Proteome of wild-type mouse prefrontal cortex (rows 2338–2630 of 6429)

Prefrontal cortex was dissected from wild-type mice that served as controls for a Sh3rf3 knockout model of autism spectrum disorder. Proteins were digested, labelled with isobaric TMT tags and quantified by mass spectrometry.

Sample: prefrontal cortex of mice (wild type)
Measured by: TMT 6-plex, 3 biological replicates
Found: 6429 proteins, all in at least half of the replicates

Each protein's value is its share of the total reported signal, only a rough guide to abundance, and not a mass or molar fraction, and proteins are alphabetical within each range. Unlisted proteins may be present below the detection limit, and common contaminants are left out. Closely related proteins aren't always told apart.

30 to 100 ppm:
{"gene_name": "Aacs", "accession": "Q9D2R0", "protein": "Acetoacetyl-CoA synthetase"}
{"gene_name": "Abcb8", "accession": "Q9CXJ4", "protein": "Mitochondrial potassium channel ATP-binding subunit"}
{"gene_name": "Acan", "accession": "Q61282", "protein": "Aggrecan core protein"}
{"gene_name": "Acbd3", "accession": "Q8BMP6", "protein": "Golgi resident protein GCP60"}
{"gene_name": "Acox1", "accession": "Q9R0H0", "protein": "Peroxisomal acyl-coenzyme A oxidase 1"}
{"gene_name": "Acp1", "accession": "Q9D358", "protein": "Low molecular weight phosphotyrosine protein phosphatase"}
{"gene_name": "Acsl4", "accession": "Q9QUJ7", "protein": "Long-chain-fatty-acid--CoA ligase 4"}
{"gene_name": "Adcy5", "accession": "P84309", "protein": "Adenylate cyclase type 5"}
{"gene_name": "Adrm1", "accession": "Q9JKV1", "protein": "Proteasomal ubiquitin receptor ADRM1"}
{"gene_name": "Agpat1", "accession": "O35083", "protein": "1-acyl-sn-glycerol-3-phosphate acyltransferase alpha"}
{"gene_name": "Agrn", "accession": "A2ASQ1", "protein": "Agrin"}
{"gene_name": "Aimp2", "accession": "Q8R010", "protein": "Aminoacyl tRNA synthase complex-interacting multifunctional protein 2"}
{"gene_name": "Akap8l", "accession": "Q9R0L7", "protein": "A-kinase anchor protein 8-like"}
{"gene_name": "Akr1b10", "accession": "G5E895", "protein": "aldose reductase"}
{"gene_name": "Akt1", "accession": "P31750", "protein": "RAC-alpha serine/threonine-protein kinase"}
{"gene_name": "Alad", "accession": "P10518", "protein": "Delta-aminolevulinic acid dehydratase"}
{"gene_name": "Apbb1", "accession": "Q9QXJ1", "protein": "Amyloid beta precursor protein binding family B member 1"}
{"gene_name": "Appl2", "accession": "Q8K3G9", "protein": "DCC-interacting protein 13-beta"}
{"gene_name": "Arf4", "accession": "P61750", "protein": "ADP-ribosylation factor 4"}
{"gene_name": "Arfgef1", "accession": "G3X9K3", "protein": "Brefeldin A-inhibited guanine nucleotide-exchange protein 1"}
{"gene_name": "Arhgap25", "accession": "Q8BYW1", "protein": "Rho GTPase-activating protein 25"}
{"gene_name": "Arhgef9", "accession": "Q3UTH8", "protein": "Rho guanine nucleotide exchange factor 9"}
{"gene_name": "Arih1", "accession": "Q9Z1K5", "protein": "E3 ubiquitin-protein ligase ARIH1"}
{"gene_name": "Armc8", "accession": "Q9DBR3", "protein": "Armadillo repeat-containing protein 8"}
{"gene_name": "As3mt", "accession": "Q91WU5", "protein": "Arsenite methyltransferase"}
{"gene_name": "Aspscr1", "accession": "Q8VBT9", "protein": "Tether containing UBX domain for GLUT4"}
{"gene_name": "Atg16l1", "accession": "Q8C0J2", "protein": "Autophagy-related protein 16-1"}
{"gene_name": "Atg7", "accession": "Q9D906", "protein": "Ubiquitin-like modifier-activating enzyme ATG7"}
{"gene_name": "Atrx", "accession": "Q61687", "protein": "Transcriptional regulator ATRX"}
{"gene_name": "Avl9", "accession": "Q80U56", "protein": "Late secretory pathway protein AVL9 homolog"}
{"gene_name": "Bcap29", "accession": "Q61334", "protein": "B-cell receptor-associated protein 29"}
{"gene_name": "Bcat1", "accession": "P24288", "protein": "Branched-chain-amino-acid aminotransferase, cytosolic"}
{"gene_name": "Bckdha", "accession": "P50136", "protein": "2-oxoisovalerate dehydrogenase subunit alpha, mitochondrial"}
{"gene_name": "Bcl2l13", "accession": "P59017", "protein": "Bcl-2-like protein 13"}
{"gene_name": "Bcl7a", "accession": "Q9CXE2", "protein": "B-cell CLL/lymphoma 7 protein family member A"}
{"gene_name": "Bcs1l", "accession": "Q9CZP5", "protein": "Mitochondrial chaperone BCS1"}
{"gene_name": "Brinp1", "accession": "Q920P3", "protein": "BMP/retinoic acid-inducible neural-specific protein 1"}
{"gene_name": "Bzw2", "accession": "Q91VK1", "protein": "eIF5-mimic protein 1"}
{"gene_name": "Cacng2", "accession": "O88602", "protein": "Voltage-dependent calcium channel gamma-2 subunit"}
{"gene_name": "Cald1", "accession": "E9QA15", "protein": "Caldesmon 1"}
{"gene_name": "Ccsap", "accession": "Q8QZT2", "protein": "Centriole, cilia and spindle-associated protein"}
{"gene_name": "Chp1", "accession": "P61022", "protein": "Calcineurin B homologous protein 1"}
{"gene_name": "Cisd3", "accession": "B1AR13", "protein": "CDGSH iron-sulfur domain-containing protein 3, mitochondrial"}
{"gene_name": "Clvs1", "accession": "Q9D4C9", "protein": "Clavesin-1"}
{"gene_name": "Clvs2", "accession": "Q8BG92", "protein": "Clavesin-2"}
{"gene_name": "Cntnap4", "accession": "Q99P47", "protein": "Contactin-associated protein-like 4"}
{"gene_name": "Coasy", "accession": "Q9DBL7", "protein": "Bifunctional coenzyme A synthase"}
{"gene_name": "Comt", "accession": "O88587", "protein": "Catechol O-methyltransferase"}
{"gene_name": "Cops8", "accession": "Q8VBV7", "protein": "COP9 signalosome complex subunit 8"}
{"gene_name": "Cst3", "accession": "P21460", "protein": "Cystatin-C"}
{"gene_name": "Ctps1", "accession": "P70698", "protein": "CTP synthase 1"}
{"gene_name": "Cyb5r1", "accession": "Q9DB73", "protein": "NADH-cytochrome b5 reductase 1"}
{"gene_name": "Daam2", "accession": "Q80U19", "protein": "Disheveled-associated activator of morphogenesis 2"}
{"gene_name": "Dag1", "accession": "Q62165", "protein": "Dystroglycan 1"}
{"gene_name": "Ddi2", "accession": "A2ADY9", "protein": "Protein DDI1 homolog 2"}
{"gene_name": "Ddx3y", "accession": "Q62095", "protein": "ATP-dependent RNA helicase DDX3Y"}
{"gene_name": "Dgkg", "accession": "Q91WG7", "protein": "Diacylglycerol kinase gamma"}
{"gene_name": "Dmac2l", "accession": "Q9CRA7", "protein": "ATP synthase subunit s, mitochondrial"}
{"gene_name": "Dmwd", "accession": "Q08274", "protein": "Dystrophia myotonica WD repeat-containing protein"}
{"gene_name": "Dmxl1", "accession": "Q6PNC0", "protein": "DmX-like protein 1"}
{"gene_name": "Dnajb2", "accession": "Q9QYI5", "protein": "DnaJ homolog subfamily B member 2"}
{"gene_name": "Dock7", "accession": "Q8R1A4", "protein": "Dedicator of cytokinesis protein 7"}
{"gene_name": "Dock9", "accession": "Q8BIK4", "protein": "Dedicator of cytokinesis protein 9"}
{"gene_name": "Dtymk", "accession": "P97930", "protein": "Thymidylate kinase"}
{"gene_name": "Efl1", "accession": "Q8C0D5", "protein": "Elongation factor-like GTPase 1"}
{"gene_name": "Eif2a", "accession": "Q8BJW6", "protein": "Eukaryotic translation initiation factor 2A"}
{"gene_name": "Eif3g", "accession": "Q9Z1D1", "protein": "Eukaryotic translation initiation factor 3 subunit G"}
{"gene_name": "Emc2", "accession": "Q9CRD2", "protein": "ER membrane protein complex subunit 2"}
{"gene_name": "Emd", "accession": "O08579", "protein": "Emerin"}
{"gene_name": "Endod1", "accession": "Q8C522", "protein": "Endonuclease domain-containing 1 protein"}
{"gene_name": "Eps15", "accession": "P42567", "protein": "Epidermal growth factor receptor substrate 15"}
{"gene_name": "Eri3", "accession": "Q8C460", "protein": "ERI1 exoribonuclease 3"}
{"gene_name": "Evi5l", "accession": "H3BKQ3", "protein": "Ecotropic viral integration site 5 like"}
{"gene_name": "Evl", "accession": "P70429", "protein": "Ena/VASP-like protein"}
{"gene_name": "Fam120c", "accession": "Q8C3F2", "protein": "Constitutive coactivator of PPAR-gamma-like protein 2"}
{"gene_name": "Fam136a", "accession": "Q9CR98", "protein": "Protein FAM136A"}
{"gene_name": "Fam169a", "accession": "Q5XG69", "protein": "Soluble lamin-associated protein of 75 kDa"}
{"gene_name": "Fam171a2", "accession": "A2A699", "protein": "Protein FAM171A2"}
{"gene_name": "Fam171b", "accession": "Q14CH0", "protein": "Protein FAM171B"}
{"gene_name": "Fam234b", "accession": "Q8BYI8", "protein": "Protein FAM234B"}
{"gene_name": "Fibp", "accession": "Q9JI19", "protein": "Acidic fibroblast growth factor intracellular-binding protein"}
{"gene_name": "Fmn2", "accession": "Q9JL04", "protein": "Formin-2"}
{"gene_name": "Fn3k", "accession": "Q9ER35", "protein": "Fructosamine-3-kinase"}
{"gene_name": "Fto", "accession": "Q8BGW1", "protein": "Alpha-ketoglutarate-dependent dioxygenase FTO"}
{"gene_name": "Fundc2", "accession": "Q9D6K8", "protein": "FUN14 domain-containing protein 2"}
{"gene_name": "Fxr2", "accession": "Q9WVR4", "protein": "RNA-binding protein FXR2"}
{"gene_name": "Gatd1", "accession": "Q8BFQ8", "protein": "Glutamine amidotransferase-like class 1 domain-containing protein 1"}
{"gene_name": "Gbe1", "accession": "Q9D6Y9", "protein": "1,4-alpha-glucan-branching enzyme"}
{"gene_name": "Gbf1", "accession": "Q6DFZ1", "protein": "Golgi-specific brefeldin A-resistance guanine nucleotide exchange factor 1"}
{"gene_name": "Gc", "accession": "P21614", "protein": "Vitamin D-binding protein"}
{"gene_name": "Gde1", "accession": "Q9JL56", "protein": "Glycerophosphodiester phosphodiesterase 1"}
{"gene_name": "Gipc1", "accession": "Q9Z0G0", "protein": "PDZ domain-containing protein GIPC1"}
{"gene_name": "Gmppb", "accession": "Q8BTZ7", "protein": "Mannose-1-phosphate guanylyltransferase catalytic subunit beta"}
{"gene_name": "Gmpr", "accession": "Q9DCZ1", "protein": "GMP reductase 1"}
{"gene_name": "Gng5", "accession": "Q80SZ7", "protein": "Guanine nucleotide-binding protein G(I)/G(S)/G(O) subunit gamma-5"}
{"gene_name": "Golga2", "accession": "Q921M4", "protein": "Golgin subfamily A member 2"}
{"gene_name": "Grip1", "accession": "Q925T6", "protein": "Glutamate receptor-interacting protein 1"}
{"gene_name": "Grm7", "accession": "Q68ED2", "protein": "Metabotropic glutamate receptor 7"}
{"gene_name": "Gsdme", "accession": "Q9Z2D3", "protein": "Gasdermin-E"}
{"gene_name": "Gtpbp1", "accession": "O08582", "protein": "GTP-binding protein 1"}
{"gene_name": "Hccs", "accession": "P53702", "protein": "Holocytochrome c-type synthase"}
{"gene_name": "Hdac2", "accession": "P70288", "protein": "Histone deacetylase 2"}
{"gene_name": "Hepacam", "accession": "Q640R3", "protein": "Hepatic and glial cell adhesion molecule"}
{"gene_name": "Herc1", "accession": "E9PZP8", "protein": "HECT-type E3 ubiquitin transferase"}
{"gene_name": "Hint2", "accession": "Q9D0S9", "protein": "Adenosine 5'-monophosphoramidase HINT2"}
{"gene_name": "Hnrnph2", "accession": "P70333", "protein": "Heterogeneous nuclear ribonucleoprotein H2"}
{"gene_name": "Hnrnph3", "accession": "D3Z3N4", "protein": "Heterogeneous nuclear ribonucleoprotein H3"}
{"gene_name": "Hspb1", "accession": "P14602", "protein": "Heat shock protein beta-1"}
{"gene_name": "Idi1", "accession": "P58044", "protein": "Isopentenyl-diphosphate Delta-isomerase 1"}
{"gene_name": "Igsf21", "accession": "Q7TNR6", "protein": "Immunoglobulin superfamily member 21"}
{"gene_name": "Ildr2", "accession": "B5TVM2", "protein": "Immunoglobulin-like domain-containing receptor 2"}
{"gene_name": "Ilk", "accession": "O55222", "protein": "Scaffold protein ILK"}
{"gene_name": "Inpp5j", "accession": "P59644", "protein": "Phosphatidylinositol 4,5-bisphosphate 5-phosphatase A"}
{"gene_name": "Itfg1", "accession": "Q99KW9", "protein": "T-cell immunomodulatory protein"}
{"gene_name": "Jcad", "accession": "Q5DTX6", "protein": "Junctional cadherin 5-associated protein"}
{"gene_name": "Kifap3", "accession": "P70188", "protein": "Kinesin-associated protein 3"}
{"gene_name": "Lamtor1", "accession": "Q9CQ22", "protein": "Ragulator complex protein LAMTOR1"}
{"gene_name": "Lclat1", "accession": "Q3UN02", "protein": "Lysocardiolipin acyltransferase 1"}
{"gene_name": "Limch1", "accession": "Q3UH68", "protein": "LIM and calponin homology domains-containing protein 1"}
{"gene_name": "Lpgat1", "accession": "Q91YX5", "protein": "Acyl-CoA:lysophosphatidylglycerol acyltransferase 1"}
{"gene_name": "Lrp1b", "accession": "Q9JI18", "protein": "Low-density lipoprotein receptor-related protein 1B"}
{"gene_name": "Luc7l3", "accession": "Q5SUF2", "protein": "Luc7-like protein 3"}
{"gene_name": "Man2c1", "accession": "Q91W89", "protein": "Alpha-mannosidase 2C1"}
{"gene_name": "Map3k9", "accession": "Q3U1V8", "protein": "Mitogen-activated protein kinase kinase kinase 9"}
{"gene_name": "Map4k3", "accession": "Q99JP0", "protein": "Mitogen-activated protein kinase kinase kinase kinase 3"}
{"gene_name": "Map7", "accession": "O88735", "protein": "Ensconsin"}
{"gene_name": "Map9", "accession": "Q3TRR0", "protein": "Microtubule-associated protein 9"}
{"gene_name": "Marcksl1", "accession": "P28667", "protein": "MARCKS-related protein"}
{"gene_name": "Mark4", "accession": "Q8CIP4", "protein": "MAP/microtubule affinity-regulating kinase 4"}
{"gene_name": "Mdp1", "accession": "Q9D967", "protein": "Magnesium-dependent phosphatase 1"}
{"gene_name": "Mlec", "accession": "Q6ZQI3", "protein": "Malectin"}
{"gene_name": "Mlycd", "accession": "Q99J39", "protein": "Malonyl-CoA decarboxylase, mitochondrial"}
{"gene_name": "Mogs", "accession": "Q80UM7", "protein": "Mannosyl-oligosaccharide glucosidase"}
{"gene_name": "Mrps27", "accession": "Q8BK72", "protein": "Small ribosomal subunit protein mS27"}
{"gene_name": "Mtatp8", "accession": "P03930", "protein": "ATP synthase F(0) complex subunit 8"}
{"gene_name": "Mtmr2", "accession": "Q9Z2D1", "protein": "Phosphatidylinositol-3,5-bisphosphate 3-phosphatase MTMR2"}
{"gene_name": "Mtmr9", "accession": "Q9Z2D0", "protein": "Myotubularin-related protein 9"}
{"gene_name": "Naga", "accession": "Q9QWR8", "protein": "Alpha-N-acetylgalactosaminidase"}
{"gene_name": "Nav3", "accession": "Q80TN7", "protein": "Neuron navigator 3"}
{"gene_name": "Nck1", "accession": "Q99M51", "protein": "SH2/SH3 adapter protein Nck1"}
{"gene_name": "Ncln", "accession": "Q8VCM8", "protein": "BOS complex subunit NCLN"}
{"gene_name": "Ncstn", "accession": "P57716", "protein": "Nicastrin"}
{"gene_name": "Ndufa11", "accession": "Q9D8B4", "protein": "NADH dehydrogenase [ubiquinone] 1 alpha subcomplex subunit 11"}
{"gene_name": "Nedd8", "accession": "P29595", "protein": "Ubiquitin-like protein NEDD8"}
{"gene_name": "Nid1", "accession": "P10493", "protein": "Nidogen-1"}
{"gene_name": "Nif3l1", "accession": "Q9EQ80", "protein": "NIF3-like protein 1"}
{"gene_name": "Nmral1", "accession": "Q8K2T1", "protein": "NmrA-like family domain-containing protein 1"}
{"gene_name": "Nt5c", "accession": "Q9JM14", "protein": "5'(3')-deoxyribonucleotidase, cytosolic type"}
{"gene_name": "Nudcd1", "accession": "Q6PIP5", "protein": "NudC domain-containing protein 1"}
{"gene_name": "Nudcd3", "accession": "Q8R1N4", "protein": "NudC domain-containing protein 3"}
{"gene_name": "Nudt21", "accession": "Q9CQF3", "protein": "Cleavage and polyadenylation specificity factor subunit 5"}
{"gene_name": "Nup93", "accession": "Q8BJ71", "protein": "Nuclear pore complex protein Nup93"}
{"gene_name": "Ogfr", "accession": "Q99PG2", "protein": "Opioid growth factor receptor"}
{"gene_name": "Osbpl6", "accession": "Q8BXR9", "protein": "Oxysterol-binding protein-related protein 6"}
{"gene_name": "Pakap", "accession": "O54931", "protein": "PALM2-AKAP2 fusion protein"}
{"gene_name": "Palmd", "accession": "Q9JHU2", "protein": "Palmdelphin"}
{"gene_name": "Pank4", "accession": "Q80YV4", "protein": "4'-phosphopantetheine phosphatase"}
{"gene_name": "Pcdhgc5", "accession": "Q91XW9", "protein": "Protocadherin gamma-C5"}
{"gene_name": "Pcnp", "accession": "Q6P8I4", "protein": "PEST proteolytic signal-containing nuclear protein"}
{"gene_name": "Pds5b", "accession": "Q4VA53", "protein": "Sister chromatid cohesion protein PDS5 homolog B"}
{"gene_name": "Pfdn2", "accession": "O70591", "protein": "Prefoldin subunit 2"}
{"gene_name": "Pfdn4", "accession": "Q3UWL8", "protein": "Prefoldin subunit 4"}
{"gene_name": "Pik3r1", "accession": "P26450", "protein": "Phosphatidylinositol 3-kinase regulatory subunit alpha"}
{"gene_name": "Plcd1", "accession": "Q8R3B1", "protein": "1-phosphatidylinositol 4,5-bisphosphate phosphodiesterase delta-1"}
{"gene_name": "Plgrkt", "accession": "Q9D3P8", "protein": "Plasminogen receptor (KT)"}
{"gene_name": "Plrg1", "accession": "Q922V4", "protein": "Pleiotropic regulator 1"}
{"gene_name": "Ppfia4", "accession": "B8QI36", "protein": "Liprin-alpha 4"}
{"gene_name": "Prkag2", "accession": "Q91WG5", "protein": "5'-AMP-activated protein kinase subunit gamma-2"}
{"gene_name": "Prpf40a", "accession": "Q9R1C7", "protein": "Pre-mRNA-processing factor 40 homolog A"}
{"gene_name": "Prpf6", "accession": "Q91YR7", "protein": "Pre-mRNA-processing factor 6"}
{"gene_name": "Prpsap1", "accession": "Q9D0M1", "protein": "Phosphoribosyl pyrophosphate synthase-associated protein 1"}
{"gene_name": "Prr36", "accession": "E9PV26", "protein": "Proline rich 36"}
{"gene_name": "Prxl2b", "accession": "Q9DB60", "protein": "Prostamide/prostaglandin F synthase"}
{"gene_name": "Psmd9", "accession": "Q9CR00", "protein": "26S proteasome non-ATPase regulatory subunit 9"}
{"gene_name": "Ptgr2", "accession": "Q8VDQ1", "protein": "Prostaglandin reductase 2"}
{"gene_name": "Ptma", "accession": "P26350", "protein": "Prothymosin alpha"}
{"gene_name": "Ptpn9", "accession": "O35239", "protein": "Tyrosine-protein phosphatase non-receptor type 9"}
{"gene_name": "Purg", "accession": "Q8R4E6", "protein": "Purine-rich element-binding protein gamma"}
{"gene_name": "Rab24", "accession": "P35290", "protein": "Ras-related protein Rab-24"}
{"gene_name": "Rab31", "accession": "Q921E2", "protein": "Ras-related protein Rab-31"}
{"gene_name": "Rab33a", "accession": "P97950", "protein": "Ras-related protein Rab-33A"}
{"gene_name": "Rab4a", "accession": "P56371", "protein": "Ras-related protein Rab-4A"}
{"gene_name": "Rab5b", "accession": "P61021", "protein": "Ras-related protein Rab-5B"}
{"gene_name": "Rabgef1", "accession": "Q9JM13", "protein": "Rab5 GDP/GTP exchange factor"}
{"gene_name": "Ralbp1", "accession": "Q62172", "protein": "RalA-binding protein 1"}
{"gene_name": "Ranbp9", "accession": "P69566", "protein": "Ran-binding protein 9"}
{"gene_name": "Rasa3", "accession": "Q60790", "protein": "Ras GTPase-activating protein 3"}
{"gene_name": "Rb1cc1", "accession": "Q9ESK9", "protein": "RB1-inducible coiled-coil protein 1"}
{"gene_name": "Rbbp7", "accession": "Q60973", "protein": "Histone-binding protein RBBP7"}
{"gene_name": "Rbm25", "accession": "B2RY56", "protein": "RNA-binding protein 25"}
{"gene_name": "Rgs20", "accession": "Q9QZB1", "protein": "Regulator of G-protein signaling 20"}
{"gene_name": "Rgs7bp", "accession": "Q8BQP9", "protein": "Regulator of G-protein signaling 7-binding protein"}
{"gene_name": "Rheb", "accession": "Q921J2", "protein": "GTP-binding protein Rheb"}
{"gene_name": "Rpl38", "accession": "Q9JJI8", "protein": "Large ribosomal subunit protein eL38"}
{"gene_name": "Rps28", "accession": "P62858", "protein": "Small ribosomal subunit protein eS28"}
{"gene_name": "Rufy2", "accession": "Q8R4C2", "protein": "RUN and FYVE domain-containing protein 2"}
{"gene_name": "Sap18", "accession": "O55128", "protein": "Histone deacetylase complex subunit SAP18"}
{"gene_name": "Sart3", "accession": "Q9JLI8", "protein": "Spliceosome associated factor 3, U4/U6 recycling protein"}
{"gene_name": "Scamp3", "accession": "O35609", "protein": "Secretory carrier-associated membrane protein 3"}
{"gene_name": "Scn1a", "accession": "A2APX8", "protein": "Sodium channel protein type 1 subunit alpha"}
{"gene_name": "Scn1b", "accession": "P97952", "protein": "Sodium channel regulatory subunit beta-1"}
{"gene_name": "Scn2b", "accession": "Q56A07", "protein": "Sodium channel regulatory subunit beta-2"}
{"gene_name": "Scyl1", "accession": "Q9EQC5", "protein": "N-terminal kinase-like protein"}
{"gene_name": "Sec16a", "accession": "E9QAT4", "protein": "Protein transport protein Sec16A"}
{"gene_name": "Serpinb1a", "accession": "Q9D154", "protein": "Leukocyte elastase inhibitor A"}
{"gene_name": "Serpinc1", "accession": "P32261", "protein": "Antithrombin-III"}
{"gene_name": "Sestd1", "accession": "Q80UK0", "protein": "SEC14 domain and spectrin repeat-containing protein 1"}
{"gene_name": "Sgpl1", "accession": "Q8R0X7", "protein": "Sphingosine-1-phosphate lyase 1"}
{"gene_name": "Sh3bgrl2", "accession": "Q8BG73", "protein": "SH3 domain-binding glutamic acid-rich-like protein 2"}
{"gene_name": "Shfl", "accession": "Q8CAK3", "protein": "Shiftless antiviral inhibitor of ribosomal frameshifting protein homolog"}
{"gene_name": "Shmt2", "accession": "Q9CZN7", "protein": "Serine hydroxymethyltransferase, mitochondrial"}
{"gene_name": "Sirt5", "accession": "Q8K2C6", "protein": "NAD-dependent protein deacylase sirtuin-5, mitochondrial"}
{"gene_name": "Slc16a1", "accession": "P53986", "protein": "Monocarboxylate transporter 1"}
{"gene_name": "Slc25a25", "accession": "A2ASZ8", "protein": "Mitochondrial adenyl nucleotide antiporter SLC25A25"}
{"gene_name": "Slc2a1", "accession": "P17809", "protein": "Solute carrier family 2, facilitated glucose transporter member 1"}
{"gene_name": "Slc30a1", "accession": "Q60738", "protein": "Proton-coupled zinc antiporter SLC30A1"}
{"gene_name": "Slc30a9", "accession": "Q5IRJ6", "protein": "Proton-coupled zinc antiporter SLC30A9, mitochondrial"}
{"gene_name": "Slc4a1", "accession": "P04919", "protein": "Band 3 anion transport protein"}
{"gene_name": "Slc9a7", "accession": "Q8BLV3", "protein": "Sodium/hydrogen exchanger 7"}
{"gene_name": "Sltm", "accession": "Q8CH25", "protein": "SAFB-like transcription modulator"}
{"gene_name": "Smap", "accession": "Q9R0P4", "protein": "Small acidic protein"}
{"gene_name": "Snap29", "accession": "Q9ERB0", "protein": "Synaptosomal-associated protein 29"}
{"gene_name": "Snrpb/Snrpn", "accession": "P27048", "protein": "Small nuclear ribonucleoprotein-associated protein B"}
{"gene_name": "Snu13", "accession": "Q9D0T1", "protein": "NHP2-like protein 1"}
{"gene_name": "Son", "accession": "Q9QX47", "protein": "Protein SON"}
{"gene_name": "Sorcs2", "accession": "Q9EPR5", "protein": "VPS10 domain-containing receptor SorCS2"}
{"gene_name": "Sos1", "accession": "Q62245", "protein": "Son of sevenless homolog 1"}
{"gene_name": "Spart", "accession": "Q8R1X6", "protein": "Spartin"}
{"gene_name": "Ssr1", "accession": "Q9CY50", "protein": "Translocon-associated protein subunit alpha"}
{"gene_name": "Ssrp1", "accession": "Q08943", "protein": "FACT complex subunit SSRP1"}
{"gene_name": "Stau2", "accession": "Q8CJ67", "protein": "Double-stranded RNA-binding protein Staufen homolog 2"}
{"gene_name": "Stk32c", "accession": "Q8QZV4", "protein": "Serine/threonine-protein kinase 32C"}
{"gene_name": "Strbp", "accession": "Q91WM1", "protein": "Spermatid perinuclear RNA-binding protein"}
{"gene_name": "Stt3a", "accession": "P46978", "protein": "Dolichyl-diphosphooligosaccharide--protein glycosyltransferase subunit STT3A"}
{"gene_name": "Sugp2", "accession": "Q8CH09", "protein": "SURP and G-patch domain-containing protein 2"}
{"gene_name": "Sult4a1", "accession": "P63046", "protein": "Sulfotransferase 4A1"}
{"gene_name": "Sumo2", "accession": "P61957", "protein": "Small ubiquitin-related modifier 2"}
{"gene_name": "Supt16h", "accession": "Q920B9", "protein": "FACT complex subunit SPT16"}
{"gene_name": "Syt17", "accession": "Q920M7", "protein": "Synaptotagmin-17"}
{"gene_name": "Syt2", "accession": "P46097", "protein": "Synaptotagmin-2"}
{"gene_name": "Syt3", "accession": "O35681", "protein": "Synaptotagmin-3"}
{"gene_name": "Tars2", "accession": "Q3UQ84", "protein": "Threonine--tRNA ligase, mitochondrial"}
{"gene_name": "Tbca", "accession": "P48428", "protein": "Tubulin-specific chaperone A"}
{"gene_name": "Tbcd", "accession": "Q8BYA0", "protein": "Tubulin-specific chaperone D"}
{"gene_name": "Tbce", "accession": "Q8CIV8", "protein": "Tubulin-specific chaperone E"}
{"gene_name": "Tcerg1", "accession": "Q8CGF7", "protein": "Transcription elongation regulator 1"}
{"gene_name": "Tcof1", "accession": "O08784", "protein": "Treacle protein"}
{"gene_name": "Tex2", "accession": "Q6ZPJ0", "protein": "Testis-expressed protein 2"}
{"gene_name": "Tgm2", "accession": "P21981", "protein": "Protein-glutamine gamma-glutamyltransferase 2"}
{"gene_name": "Thoc2", "accession": "B1AZI6", "protein": "THO complex subunit 2"}
{"gene_name": "Thumpd1", "accession": "Q99J36", "protein": "THUMP domain-containing protein 1"}
{"gene_name": "Tial1", "accession": "P70318", "protein": "Nucleolysin TIAR"}
{"gene_name": "Timm22", "accession": "Q9CQ85", "protein": "Mitochondrial import inner membrane translocase subunit Tim22"}
{"gene_name": "Tkfc", "accession": "Q8VC30", "protein": "Triokinase/FMN cyclase"}
{"gene_name": "Tmem11", "accession": "Q8BK08", "protein": "Transmembrane protein 11, mitochondrial"}
{"gene_name": "Tmem132a", "accession": "Q922P8", "protein": "Transmembrane protein 132A"}
{"gene_name": "Tmem9b", "accession": "Q9JJR8", "protein": "Transmembrane protein 9B"}
{"gene_name": "Tmx1", "accession": "Q8VBT0", "protein": "Thioredoxin-related transmembrane protein 1"}
{"gene_name": "Tmx2", "accession": "Q9D710", "protein": "Thioredoxin-related transmembrane protein 2"}
{"gene_name": "Tnc", "accession": "Q80YX1", "protein": "Tenascin"}
{"gene_name": "Tnpo3", "accession": "Q6P2B1", "protein": "Transportin-3"}
{"gene_name": "Tom1", "accession": "O88746", "protein": "Target of Myb1 membrane trafficking protein"}
{"gene_name": "Tomm22", "accession": "Q9CPQ3", "protein": "Mitochondrial import receptor subunit TOM22 homolog"}
{"gene_name": "Tomm5", "accession": "B1AXP6", "protein": "Mitochondrial import receptor subunit TOM5 homolog"}
{"gene_name": "Tp53bp1", "accession": "P70399", "protein": "TP53-binding protein 1"}
{"gene_name": "Traf3", "accession": "Q60803", "protein": "TNF receptor-associated factor 3"}
{"gene_name": "Trappc11", "accession": "B2RXC1", "protein": "Trafficking protein particle complex subunit 11"}
{"gene_name": "Trappc12", "accession": "Q8K2L8", "protein": "Trafficking protein particle complex subunit 12"}
{"gene_name": "Trappc14", "accession": "Q3UTZ3", "protein": "Trafficking protein particle complex subunit 14"}
{"gene_name": "Trim46", "accession": "Q7TNM2", "protein": "Tripartite motif-containing protein 46"}
{"gene_name": "Trpv2", "accession": "Q9WTR1", "protein": "Transient receptor potential cation channel subfamily V member 2"}
{"gene_name": "Ttr", "accession": "P07309", "protein": "Transthyretin"}
{"gene_name": "Txndc12", "accession": "Q9CQU0", "protein": "Thioredoxin domain-containing protein 12"}
{"gene_name": "Txndc5", "accession": "Q91W90", "protein": "Thioredoxin domain-containing protein 5"}
{"gene_name": "Ube2k", "accession": "P61087", "protein": "Ubiquitin-conjugating enzyme E2 K"}
{"gene_name": "Ube4a", "accession": "E9Q735", "protein": "Ubiquitin conjugation factor E4 A"}
{"gene_name": "Ube4b", "accession": "Q9ES00", "protein": "Ubiquitin conjugation factor E4 B"}
{"gene_name": "Ubl4a", "accession": "P21126", "protein": "Ubiquitin-like protein 4A"}
{"gene_name": "Ublcp1", "accession": "Q8BGR9", "protein": "Ubiquitin-like domain-containing CTD phosphatase 1"}
{"gene_name": "Utrn", "accession": "E9Q6R7", "protein": "Utrophin"}
{"gene_name": "Vps13d", "accession": "B1ART2", "protein": "Vacuolar protein sorting 13D"}
{"gene_name": "Vps25", "accession": "Q9CQ80", "protein": "Vacuolar protein-sorting-associated protein 25"}
{"gene_name": "Vps35l", "accession": "Q8BWQ6", "protein": "VPS35 endosomal protein-sorting factor-like"}
{"gene_name": "Vwa5a", "accession": "Q99KC8", "protein": "von Willebrand factor A domain-containing protein 5A"}
{"gene_name": "Wasf3", "accession": "Q8VHI6", "protein": "Actin-binding protein WASF3"}
{"gene_name": "Wdr26", "accession": "Q8C6G8", "protein": "WD repeat-containing protein 26"}
{"gene_name": "Wipi2", "accession": "Q80W47", "protein": "WD repeat domain phosphoinositide-interacting protein 2"}
{"gene_name": "Ylpm1", "accession": "Q9R0I7", "protein": "YLP motif-containing protein 1"}
{"gene_name": "Ythdf1", "accession": "P59326", "protein": "YTH domain-containing family protein 1"}
{"gene_name": "Zc3h15", "accession": "Q3TIV5", "protein": "Zinc finger CCCH domain-containing protein 15"}
{"gene_name": "Zmpste24", "accession": "Q80W54", "protein": "CAAX prenyl protease 1 homolog"}
{"gene_name": "Zranb2", "accession": "Q9R020", "protein": "Zinc finger Ran-binding domain-containing protein 2"}
{"gene_name": "Zzef1", "accession": "Q5SSH7", "protein": "Zinc finger ZZ-type and EF-hand domain-containing protein 1"}